# Saccharomyces cerevisiae Restriction of telomere capping protein 1 (RTC1)

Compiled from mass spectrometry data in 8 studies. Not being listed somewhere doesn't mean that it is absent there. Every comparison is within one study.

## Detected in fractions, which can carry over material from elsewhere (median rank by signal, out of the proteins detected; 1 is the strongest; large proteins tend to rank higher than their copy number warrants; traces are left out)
cultured cells, vacuoles | rank 580 of 2100 (1 study)
cultured cells, chromatin | rank 820 of 4000 (1 study)

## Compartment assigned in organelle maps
vacuole | yeast cells

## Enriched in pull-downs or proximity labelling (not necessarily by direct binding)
EWS::FLI1-expressing cells vs empty plasmid cells, anti-EWSR1 pull-down — anti-EWSR1 immunoprecipitates from Saccharomyces cerevisiae cells — 2.3-fold (n=3)

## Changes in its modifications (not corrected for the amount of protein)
S1036 phosphorylation (Q08281): rim15 deletion vs wild type, both treated with rapamycin for 1 h — Saccharomyces cerevisiae cells grown in synthetic dextrose complete medium — 2.3-fold lower (n=3)
S1036 phosphorylation (Q08281): rapamycin for 1 h vs untreated, in npr1 deletion cells — Saccharomyces cerevisiae cells grown in synthetic dextrose complete medium — 2.6-fold lower (n=3)
S1036 phosphorylation (Q08281): nitrogen starvation vs exponential growth, wild type — Saccharomyces cerevisiae wild-type cells grown in synthetic dextrose complete medium — 1.8-fold lower (n=6)
S1041 phosphorylation (Q08281): rapamycin for 1 h vs untreated, in npr1 deletion cells — Saccharomyces cerevisiae cells grown in synthetic dextrose complete medium — 2.6-fold lower (n=3)
S1087 phosphorylation (Q08281): 8 days of starvation vs exponential growth, both untreated — Saccharomyces cerevisiae cells grown in SD medium — 4.1-fold lower (n=3)
S1089 phosphorylation (Q08281): 8 days of starvation vs exponential growth, both untreated — Saccharomyces cerevisiae cells grown in SD medium — 3.4-fold lower (n=3)
S1089 phosphorylation (Q08281): nitrogen starvation vs exponential growth, wild type — Saccharomyces cerevisiae wild-type cells grown in synthetic dextrose complete medium — 1.7-fold higher (n=6)
S11 phosphorylation (Q08281): nitrogen starvation vs exponential growth, wild type — Saccharomyces cerevisiae wild-type cells grown in synthetic dextrose complete medium — 5-fold lower (n=6)
S1114 phosphorylation (Q08281): nitrogen starvation vs exponential growth, wild type — Saccharomyces cerevisiae wild-type cells grown in synthetic dextrose complete medium — 2.2-fold lower (n=6)
S1115 phosphorylation (Q08281): nitrogen starvation vs exponential growth, wild type — Saccharomyces cerevisiae wild-type cells grown in synthetic dextrose complete medium — 2.2-fold lower (n=6)
S1123 phosphorylation (Q08281): starvation vs exponential growth — Saccharomyces cerevisiae BY4741 cells — 2.8-fold lower (n=2)
S1129 and/or S1133 phosphorylation (Q08281): 8 days of starvation vs exponential growth, both untreated — Saccharomyces cerevisiae cells grown in SD medium — 4.6-fold higher (n=3)
S1129 and/or S1133 phosphorylation (Q08281): nitrogen starvation vs exponential growth, wild type — Saccharomyces cerevisiae wild-type cells grown in synthetic dextrose complete medium — 2.6-fold lower (n=6)
S1140 phosphorylation (Q08281): nitrogen starvation vs exponential growth, wild type — Saccharomyces cerevisiae wild-type cells grown in synthetic dextrose complete medium — 2.2-fold lower (n=6)
S1142 phosphorylation (Q08281): rapamycin for 1 h vs untreated, in npr1 deletion cells — Saccharomyces cerevisiae cells grown in synthetic dextrose complete medium — 2.6-fold lower (n=3)
S1142 phosphorylation (Q08281): nitrogen starvation vs exponential growth, wild type — Saccharomyces cerevisiae wild-type cells grown in synthetic dextrose complete medium — 2-fold lower (n=6)
S2 phosphorylation (Q08281): rapamycin for 1 h vs untreated, in npr1 deletion cells — Saccharomyces cerevisiae cells grown in synthetic dextrose complete medium — 1.7-fold lower (n=3)
S2 phosphorylation (Q08281): nitrogen starvation vs exponential growth, wild type — Saccharomyces cerevisiae wild-type cells grown in synthetic dextrose complete medium — 5.4-fold lower (n=6)
S37 phosphorylation (Q08281): nitrogen starvation vs exponential growth, wild type — Saccharomyces cerevisiae wild-type cells grown in synthetic dextrose complete medium — 4.3-fold lower (n=6)
S38 phosphorylation (Q08281): nitrogen starvation vs exponential growth, wild type — Saccharomyces cerevisiae wild-type cells grown in synthetic dextrose complete medium — 3.3-fold lower (n=6)
S39 phosphorylation (Q08281): nitrogen starvation vs exponential growth, wild type — Saccharomyces cerevisiae wild-type cells grown in synthetic dextrose complete medium — 3.8-fold lower (n=6)
S42 phosphorylation (Q08281): nitrogen starvation vs exponential growth, wild type — Saccharomyces cerevisiae wild-type cells grown in synthetic dextrose complete medium — 2.5-fold lower (n=6)
S620 phosphorylation (Q08281): nitrogen starvation vs exponential growth, wild type — Saccharomyces cerevisiae wild-type cells grown in synthetic dextrose complete medium — 2-fold lower (n=6)
S86 phosphorylation (Q08281): nitrogen starvation vs exponential growth, wild type — Saccharomyces cerevisiae wild-type cells grown in synthetic dextrose complete medium — 5.9-fold lower (n=6)
S950 phosphorylation (Q08281): starvation vs exponential growth — Saccharomyces cerevisiae BY4741 cells — 2.3-fold higher (n=2)